## Nuclear proteome of Chlamydomonas reinhardtii cc-503 cells grown with and without added salt (rows 1–229 of 458)

Nuclei were isolated from the cell-wall-deficient Chlamydomonas reinhardtii strain cc-503 (cw92, mt+), grown photomixotrophically in Tris-acetate-phosphate medium under light. Exponential-phase cultures received either plain medium or medium bringing NaCl to 0.1 M, and were harvested 24 hours later. Nuclear proteins were extracted with a commercial nuclear extraction kit. This page pools the control and salt-treated nuclei to describe what the nuclear fraction contains overall.

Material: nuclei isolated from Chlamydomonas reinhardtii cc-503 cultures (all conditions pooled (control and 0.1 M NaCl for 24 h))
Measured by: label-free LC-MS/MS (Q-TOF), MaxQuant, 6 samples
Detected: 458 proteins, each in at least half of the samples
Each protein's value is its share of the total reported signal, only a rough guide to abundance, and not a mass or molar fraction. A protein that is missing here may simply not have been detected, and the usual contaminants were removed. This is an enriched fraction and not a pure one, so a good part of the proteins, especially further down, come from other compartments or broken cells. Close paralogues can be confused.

1. P54346 – Histone H2B.3  6.8%
2. CHLRE_06g285401v5 – Uncharacterized protein  5.8%
3. CHLRE_06g264750v5 – Histone H2A  4.8%
4. CHLRE_01g048150v5 – TNase-like domain-containing protein  4%
5. CHLRE_06g259100v5 – Uncharacterized protein  3.2%
6. CHLRE_13g567450v5 – Uncharacterized protein  3.2%
7. TUBB1 – Tubulin beta-1/beta-2 chain  2.4%
8. CHLRE_02g095146v5 – Uncharacterized protein  2.2%
9. CHLRE_01g026450v5 – RRM domain-containing protein  1.9%
10. CHLRE_02g077300v5 – rRNA 2'-O-methyltransferase fibrillarin  1.8%
11. CHLRE_13g567700v5 – Histone H2A  1.5%
12. CHLRE_06g262900v5 – Phosphofructokinase domain-containing protein  1.5%
13. CHLRE_01g062172v5 – Histone H2B  1.3%
14. Cre06.g275900.t1.2  1.3%
15. CHLRE_12g553250v5 – Phosphofructokinase domain-containing protein  1.3%
16. H4-I – Histone H4  1.3%
17. CHLRE_06g278239v5 – RRM domain-containing protein  1.2%
18. CHLRE_13g586916v5 – Uncharacterized protein  1.2%
19. CHLRE_12g529600v5 – DNA-directed RNA polymerase subunit  1%
20. CHLRE_12g525200v5 – Nucleolar protein 56  0.98%
21. CHLRE_09g397697v5 – Large ribosomal subunit protein uL4 C-terminal domain-containing protein  0.92%
22. ch3-II – Histone H3 type 2  0.92%
23. CHLRE_12g539100v5 – RNA helicase  0.9%
24. CHLRE_10g441400v5 – Nop domain-containing protein  0.9%
25. CHLRE_02g118300v5 – RNA helicase  0.84%
26. CHLRE_06g261450v5 – Uncharacterized protein  0.79%
27. CHLRE_16g672300v5 – HMG box domain-containing protein  0.77%
28. CHLRE_01g038650v5 – RRM domain-containing protein  0.75%
29. TUBA1 – Tubulin alpha-1 chain  0.66%
30. CHLRE_11g467757v5 – Uncharacterized protein  0.64%
31. CHLRE_10g436550v5 – Uncharacterized protein  0.61%
32. CHLRE_01g040000v5 – Uncharacterized protein  0.57%
33. Cre10.g435800.t1.2  0.56%
34. CHLRE_02g084750v5 – RRM domain-containing protein  0.55%
35. CHLRE_03g152150v5 – C2H2-type domain-containing protein  0.52%
36. CHLRE_12g539750v5 – DEK-C domain-containing protein  0.5%
37. CHLRE_02g081250v5 – Uncharacterized protein  0.48%
38. CHLRE_12g492750v5 – CBM20 domain-containing protein  0.47%
39. CHLRE_10g440050v5 – NAD-dependent epimerase/dehydratase domain-containing protein  0.46%
40. CHLRE_01g051100v5 – SKI-interacting protein SKIP SNW domain-containing protein  0.46%
41. CHLRE_02g103550v5 – Uncharacterized protein  0.44%
42. CHLRE_14g630100v5 – 60S ribosomal protein L13  0.39%
43. CHLRE_13g602850v5 – RRM domain-containing protein  0.34%
44. CHLRE_10g461350v5 – Uncharacterized protein  0.33%
45. CHLRE_09g394510v5 – CBM20 domain-containing protein  0.33%
46. Cre01.g032300.t1.2  0.32%
47. CHLRE_05g237700v5 – Nucleolar protein 10  0.32%
48. CHLRE_03g203450v5 – 40S ribosomal protein S21  0.32%
49. CHLRE_03g172950v5 – Uncharacterized protein  0.31%
50. CHLRE_02g084600v5 – Uncharacterized protein  0.31%
51. CHLRE_02g075700v5 – Ribosomal protein L19  0.31%
52. CHLRE_16g687182v5 – SAM domain-containing protein  0.31%
53. CHLRE_06g272950v5 – Uncharacterized protein  0.31%
54. CHLRE_07g351000v5 – Uncharacterized protein  0.31%
55. CHLRE_01g009250v5 – DNA topoisomerase 2  0.31%
56. CHLRE_06g273450v5 – Uncharacterized protein  0.3%
57. CHLRE_03g197350v5 – Uncharacterized protein  0.29%
58. CHLRE_10g417700v5 – Uncharacterized protein  0.29%
59. Q39618 – SF-assemblin  0.29%
60. CHLRE_12g494450v5 – 30S ribosomal protein S16, chloroplastic  0.29%
61. CHLRE_01g018000v5 – DNA-directed RNA polymerase subunit  0.29%
62. ABT – ADP,ATP carrier protein  0.28%
63. CHLRE_06g273413v5 – SAM-dependent MTase RsmB/NOP-type domain-containing protein  0.28%
64. CHLRE_01g020950v5 – Ribosome biogenesis regulatory protein  0.28%
65. CHLRE_06g258800v5 – Pherophorin domain-containing protein  0.27%
66. Cre05.g248450.t1.2  0.27%
67. CHLRE_11g482450v5 – Uncharacterized protein  0.27%
68. CHLRE_01g055400v5 – Srp40 C-terminal domain-containing protein  0.27%
69. CHLRE_03g199647v5 – RNA helicase  0.27%
70. CHLRE_01g005813v5 – Uncharacterized protein  0.26%
71. CHLRE_01g021600v5 – RNA helicase  0.25%
72. CHLRE_12g537800v5 – 60S ribosomal protein L7  0.25%
73. CHLRE_02g104650v5 – RRM domain-containing protein  0.25%
74. CHLRE_05g236050v5 – GRIP domain-containing protein  0.25%
75. CHLRE_17g697350v5 – Pre-mRNA-splicing factor SPF27  0.25%
76. CHLRE_08g382500v5 – 40S ribosomal protein S25  0.24%
77. CHLRE_02g073650v5 – Pre-mRNA-processing factor 19  0.24%
78. CHLRE_12g548000v5 – BP28 C-terminal domain-containing protein  0.24%
79. CHLRE_07g322176v5 – DNA-directed RNA polymerase subunit beta  0.24%
80. CHLRE_09g392350v5 – RRM domain-containing protein  0.24%
81. CHLRE_12g535851v5 – Uncharacterized protein  0.24%
82. CHLRE_12g484050v5 – 60S ribosomal protein L36  0.22%
83. CHLRE_17g701200v5 – Large ribosomal subunit protein eL14 domain-containing protein  0.22%
84. CHLRE_14g617900v5 – Uncharacterized protein  0.22%
85. CHLRE_09g389550v5 – J domain-containing protein  0.22%
86. CHLRE_08g372800v5 – Splicing factor 3B subunit 3  0.21%
87. CHLRE_02g081050v5 – Flagellar associated protein  0.21%
88. CHLRE_06g255400v5 – Uncharacterized protein  0.21%
89. RPS14 – Small ribosomal subunit protein uS11  0.21%
90. CHLRE_12g528750v5 – Uncharacterized protein  0.21%
91. CHLRE_06g290950v5 – Small ribosomal subunit protein uS7 domain-containing protein  0.21%
92. CHLRE_09g400650v5 – 40S ribosomal protein S6  0.2%
93. CHLRE_12g503400v5 – Pre-mRNA-splicing factor 38  0.2%
94. CHLRE_06g300750v5 – Intron-binding protein aquarius  0.2%
95. CHLRE_03g192850v5 – RNA cytidine acetyltransferase  0.19%
96. CHLRE_17g738850v5 – GYF domain-containing protein  0.19%
97. CHLRE_10g466250v5 – Small-subunit processome Utp21 domain-containing protein  0.18%
98. CHLRE_16g666301v5 – 40S ribosomal protein S30  0.18%
99. CHLRE_10g420750v5 – Ribosomal protein eL8/eL30/eS12/Gadd45 domain-containing protein  0.18%
100. CHLRE_02g143050v5 – Uncharacterized protein  0.18%
101. CHLRE_12g513150v5 – DEK-C domain-containing protein  0.18%
102. CHLRE_12g494050v5 – Large ribosomal subunit protein uL6 alpha-beta domain-containing protein  0.18%
103. CHLRE_01g034950v5 – ABC transporter domain-containing protein  0.18%
104. CHLRE_06g288750v5 – RRM domain-containing protein  0.18%
105. CHLRE_06g250950v5 – Uncharacterized protein  0.18%
106. CHLRE_17g724850v5 – Glutamate-rich WD repeat-containing protein 1  0.17%
107. CHLRE_05g242858v5 – Uncharacterized protein  0.17%
108. CHLRE_09g396213v5 – Uncharacterized protein  0.17%
109. CHLRE_02g075650v5 – Uncharacterized protein  0.17%
110. CHLRE_09g401600v5 – DNA/RNA-binding protein Alba-like domain-containing protein  0.17%
111. CHLRE_03g144967v5 – AAA+ ATPase domain-containing protein  0.17%
112. CHLRE_06g269050v5 – NAD(P)-binding domain-containing protein  0.17%
113. CHLRE_03g158900v5 – Dihydrolipoamide acetyltransferase component of pyruvate dehydrogenase complex  0.17%
114. CHLRE_03g180750v5 – 5-methyltetrahydropteroyltriglutamate--homocysteine S-methyltransferase  0.16%
115. CHLRE_01g039250v5 – Small ribosomal subunit protein uS5  0.16%
116. CHLRE_03g164950v5 – RRM domain-containing protein  0.16%
117. CHLRE_07g330900v5 – Endonuclease/exonuclease/phosphatase domain-containing protein  0.15%
118. Cre14.g620850.t1.2  0.15%
119. CHLRE_17g702650v5 – HMG box domain-containing protein  0.15%
120. CHLRE_06g250100v5 – Uncharacterized protein  0.15%
121. CHLRE_12g515850v5 – DNA sliding clamp PCNA  0.15%
122. CHLRE_01g010400v5 – Uncharacterized protein  0.15%
123. CHLRE_12g498900v5 – 40S ribosomal protein S7  0.15%
124. CHLRE_09g388200v5 – Uncharacterized protein  0.14%
125. CHLRE_17g737250v5 – Elongation factor Tu, chloroplastic  0.14%
126. CHLRE_01g036600v5 – Exonuclease domain-containing protein  0.14%
127. Cre06.g268600.t1.2  0.14%
128. CHLRE_05g245950v5 – Dynamin-related GTPase  0.14%
129. CHLRE_16g680588v5 – BZIP domain-containing protein  0.14%
130. CHLRE_09g409200v5 – Uncharacterized protein  0.14%
131. CHLRE_07g325736v5 – Plastid lipid-associated protein/fibrillin conserved domain-containing protein  0.14%
132. CHLRE_12g529400v5 – 40S ribosomal protein S27  0.14%
133. CHLRE_12g516200v5 – Elongation factor Tu, chloroplastic  0.13%
134. CHLRE_11g467620v5 – Uncharacterized protein  0.13%
135. CHLRE_06g307250v5 – Uncharacterized protein  0.13%
136. CHLRE_16g678050v5 – PWI domain-containing protein  0.13%
137. CHLRE_14g621450v5 – Large ribosomal subunit protein uL18 C-terminal eukaryotes domain-containing protein  0.13%
138. Cre02.g116750.t2.1  0.13%
139. CHLRE_19g750147v5 – Uncharacterized protein  0.13%
140. CHLRE_02g080700v5 – Uncharacterized protein  0.13%
141. CHLRE_02g114600v5 – Peroxiredoxin  0.13%
142. CHLRE_12g531550v5 – Eukaryotic translation initiation factor 2 subunit beta  0.13%
143. PSBQ – Oxygen-evolving enhancer protein 3, chloroplastic  0.13%
144. CHLRE_16g690500v5 – H/ACA ribonucleoprotein complex subunit 2  0.12%
145. CHLRE_02g115250v5 – Uncharacterized protein  0.12%
146. CHLRE_08g378850v5 – ribose-phosphate diphosphokinase  0.12%
147. PSBP – Oxygen-evolving enhancer protein 2, chloroplastic  0.12%
148. CHLRE_06g270600v5 – Uncharacterized protein  0.12%
149. CHLRE_13g591200v5 – Histone H2B  0.12%
150. CHLRE_12g529651v5 – 60S ribosomal protein L7a  0.12%
151. GAPA – Glyceraldehyde-3-phosphate dehydrogenase A, chloroplastic  0.11%
152. CHLRE_10g452500v5 – NUC153 domain-containing protein  0.11%
153. CHLRE_09g401923v5 – Uncharacterized protein  0.11%
154. Cre06.g251600.t1.2  0.11%
155. CHLRE_08g370650v5 – Glucosamine/galactosamine-6-phosphate isomerase domain-containing protein  0.11%
156. CHLRE_07g344050v5 – U3 small nucleolar RNA-associated protein 13 C-terminal domain-containing protein  0.11%
157. CHLRE_09g400000v5 – DDT domain-containing protein  0.11%
158. CHLRE_09g391097v5 – Large ribosomal subunit protein eL24-related N-terminal domain-containing protein  0.11%
159. CHLRE_10g420900v5 – DEAD-box ATP-dependent RNA helicase 28  0.11%
160. CHLRE_06g278175v5 – Uncharacterized protein  0.11%
161. CHLRE_01g047750v5 – 60S ribosomal protein L18a  0.1%
162. CHLRE_10g442000v5 – Uncharacterized protein  0.1%
163. CHLRE_12g520500v5 – 60S acidic ribosomal protein P0  0.1%
164. CHLRE_04g226450v5 – Pre-mRNA-processing factor 17  0.1%
165. CHLRE_12g508150v5 – Chromatin-remodelling complex ATPase ISWI2  0.1%
166. CHLRE_12g529500v5 – Putative rRNA methyltransferase  0.1%
167. CHLRE_02g098450v5 – Elongation factor Tu, chloroplastic  0.1%
168. CHLRE_16g674250v5 – RRM domain-containing protein  0.099%
169. CHLRE_07g313302v5 – DNA-directed RNA polymerases I and III subunit RPAC1  0.098%
170. CHLRE_10g446900v5 – Uncharacterized protein  0.098%
171. CHLRE_09g394399v5 – Sas10 C-terminal domain-containing protein  0.095%
172. CHLRE_07g314100v5 – Ribosomal protein L1  0.093%
173. CHLRE_10g428750v5 – S1 motif domain-containing protein  0.093%
174. CHLRE_01g016050v5 – MPN domain-containing protein  0.093%
175. CHLRE_12g549750v5 – non-specific serine/threonine protein kinase  0.092%
176. CHLRE_09g409500v5 – DNA/RNA-binding protein Alba-like domain-containing protein  0.092%
177. CHLRE_12g532550v5 – 60S ribosomal protein L13a  0.089%
178. CHLRE_09g416850v5 – Rhodanese domain-containing protein  0.089%
179. CHLRE_09g394200v5 – FAS1 domain-containing protein  0.088%
180. CHLRE_08g370601v5 – Uncharacterized protein  0.088%
181. CHLRE_17g727700v5 – RNA helicase  0.087%
182. CHLRE_07g325450v5 – Steroid 5-alpha reductase C-terminal domain-containing protein  0.086%
183. CHLRE_17g718650v5 – Uncharacterized protein  0.086%
184. CHLRE_11g467578v5 – Ribosomal eL28/Mak16 domain-containing protein  0.086%
185. P53498 – Actin  0.085%
186. Cre04.g232104.t1.1  0.085%
187. CHLRE_09g388726v5 – Uncharacterized protein  0.085%
188. CHLRE_05g234648v5 – PHD finger-like domain-containing protein 5A  0.084%
189. CHLRE_06g278254v5 – non-specific serine/threonine protein kinase  0.084%
190. CHLRE_10g445600v5 – Bms1-type G domain-containing protein  0.084%
191. CHLRE_06g282500v5 – Large ribosomal subunit protein uL23c  0.083%
192. CHLRE_01g070567v5 – DNA-directed RNA polymerase I subunit rpa49  0.083%
193. CHLRE_12g514500v5 – Small ribosomal subunit protein uS17 N-terminal domain-containing protein  0.083%
194. CHLRE_02g115200v5 – Large ribosomal subunit protein uL15/eL18 domain-containing protein  0.082%
195. CHLRE_17g720750v5 – Polymerase nucleotidyl transferase domain-containing protein  0.082%
196. CHLRE_10g459500v5 – Nucleolar GTP-binding protein 1  0.082%
197. CHLRE_14g612450v5 – Large ribosomal subunit protein uL15/eL18 domain-containing protein  0.081%
198. CHLRE_14g621000v5 – Crooked neck protein  0.08%
199. CHLRE_10g417950v5 – Ribosome biogenesis protein BOP1 homolog  0.08%
200. CHLRE_12g489153v5 – 60S ribosomal protein L31  0.077%
201. METM – S-adenosylmethionine synthase  0.076%
202. CHLRE_12g486050v5 – Uncharacterized protein  0.076%
203. CHLRE_13g606850v5 – Uncharacterized protein  0.075%
204. CHLRE_06g255950v5 – Uncharacterized protein  0.071%
205. CHLRE_08g375850v5 – Uncharacterized protein  0.07%
206. CHLRE_12g520650v5 – Tubby C-terminal domain-containing protein  0.069%
207. Cre06.g254150.t1.2  0.069%
208. CHLRE_17g721500v5 – Starch synthase, chloroplastic/amyloplastic  0.068%
209. ATP2 – ATP synthase subunit beta, mitochondrial  0.068%
210. CHLRE_16g683793v5 – Pescadillo homolog  0.068%
211. CHLRE_11g469600v5 – histone deacetylase  0.068%
212. CHLRE_04g211800v5 – Uncharacterized protein  0.068%
213. CHLRE_04g215350v5 – WD repeat-containing protein 75 second beta-propeller domain-containing protein  0.067%
214. CHLRE_09g404400v5 – Histone deacetylase complex subunit SAP18  0.067%
215. CHLRE_12g518300v5 – Coiled-coil domain-containing protein 12  0.067%
216. CHLRE_10g427700v5 – RNA helicase  0.066%
217. CHLRE_16g659950v5 – Uncharacterized protein  0.065%
218. CHLRE_02g101350v5 – Ribosomal protein  0.065%
219. CHLRE_13g607650v5 – EF-hand domain-containing protein  0.064%
220. CHLRE_06g273600v5 – Uncharacterized protein  0.063%
221. CHLRE_07g357850v5 – Large ribosomal subunit protein eL22  0.063%
222. CHLRE_16g691550v5 – Uncharacterized protein  0.062%
223. CHLRE_12g538500v5 – Small-subunit processome Utp12 domain-containing protein  0.062%
224. CHLRE_16g656250v5 – Uncharacterized protein  0.062%
225. CHLRE_01g013650v5 – WHIM1 domain-containing protein  0.061%
226. CHLRE_16g661450v5 – Core Histone H2A/H2B/H3 domain-containing protein  0.061%
227. CHLRE_04g214503v5 – 40S ribosomal protein S12  0.06%
228. CHLRE_12g502800v5 – BING4 C-terminal domain-containing protein  0.06%
229. CHLRE_03g163700v5 – Uncharacterized protein  0.06%

Histones H2B and H2A are among the most abundant proteins, with histones H4 and H3 also present. Alongside them are the nucleolar methyltransferase fibrillarin, nucleolar proteins 56 and 10, several RNA helicases and many RRM-domain RNA-binding proteins, which points to chromatin and ribosome biogenesis. Alpha- and beta-tubulin are also prominent. Values are each protein's share of the total signal, not absolute amounts.